Short/branched chain specific acyl-CoA dehydrogenase, mitochondrial (5569333), Aedes aegypti [Q171S4]

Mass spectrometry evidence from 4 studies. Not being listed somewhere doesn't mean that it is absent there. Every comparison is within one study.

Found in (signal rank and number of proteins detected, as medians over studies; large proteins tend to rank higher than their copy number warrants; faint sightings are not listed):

* adult female: rank 81 of 450 (1 study)
* testis (Aedes aegypti with Wolbachia pipientis): rank 330 of 2400 (1 study)
* midgut: rank 480 of 2900 (1 study)
* Aag-2 cells: rank 570 of 1400 (1 study)
* embryo (Aedes aegypti with Wolbachia pipientis): rank 500 of 1000 (1 study)
* Aag-2 cells (Aedes aegypti with Chikungunya virus): rank 610 of 1300 (1 study)

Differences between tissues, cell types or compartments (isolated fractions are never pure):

* Aedes aegypti; early embryo vs testis: 2.3× lower (n=3)